A0A3Q2UD98 EMI domain-containing protein in Gallus gallus

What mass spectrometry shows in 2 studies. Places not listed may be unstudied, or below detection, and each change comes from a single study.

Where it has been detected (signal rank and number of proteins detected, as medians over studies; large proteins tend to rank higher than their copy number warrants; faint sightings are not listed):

chondrogenic micromass culture; rank 3200 of 5900 (1 study)

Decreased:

chondrogenic micromass cultures from chicken embryonic limb bud chondroprogenitor cells | day 15 vs day 1 of chondrogenic culture | quantified only in Day 1 (n=3)
chondrogenic micromass cultures from chicken embryonic limb bud chondroprogenitor cells | day 6 vs day 1 of chondrogenic culture | quantified only in Day 1 (n=3)

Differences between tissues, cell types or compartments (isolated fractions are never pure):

Gallus gallus embryo cells | migrasomes (collagen) vs cell body | 3.4x higher (n=3)
Gallus gallus embryo cells | migrasomes (trypsin) vs cell body | 2.8x higher (n=2)